PC 43:1

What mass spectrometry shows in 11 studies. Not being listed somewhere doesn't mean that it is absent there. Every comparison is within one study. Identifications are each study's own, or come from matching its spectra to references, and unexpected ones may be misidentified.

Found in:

- sciatic nerve (Mus musculus) [3 studies]
- blood plasma (Mus musculus) [2 studies]
- kidney (Mus musculus) [2 studies]
- basal ganglia (Mus musculus) [2 studies]
- cerebellum (Mus musculus) [2 studies]
- hypothalamus (Mus musculus) [2 studies]
- medulla (Mus musculus) [2 studies]
- midbrain (Mus musculus) [2 studies]
- pons (Mus musculus) [2 studies]
- thalamus (Mus musculus) [2 studies]
- fruit (Fragaria x ananassa) [1 study]
- Huh7 cells (Homo sapiens) [1 study]
- 22Rv1 cells (Homo sapiens) [1 study]
- leaf (Lactuca sativa) [1 study]
- fruit (Malus domestica) [1 study]
- retina (Mus musculus) [1 study]
- dorsal root ganglion (Mus musculus) [1 study]
- cerebral cortex (Mus musculus) [1 study]
- olfactory bulb (Mus musculus) [1 study]
- brain (Mus musculus) [1 study]
- leaf (Ocimum basilicum) [1 study]
- hippocampus (Rattus norvegicus) [1 study]

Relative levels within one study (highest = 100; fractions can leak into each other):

- Mus musculus: medulla 100, pons 78, thalamus 38, cerebellum 37, down to hippocampus 4

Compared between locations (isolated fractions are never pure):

- cerebellum vs cerebral cortex [brain regions of 92-week-old wild-type C57BL/6N mice]: 4.6x higher (n=16)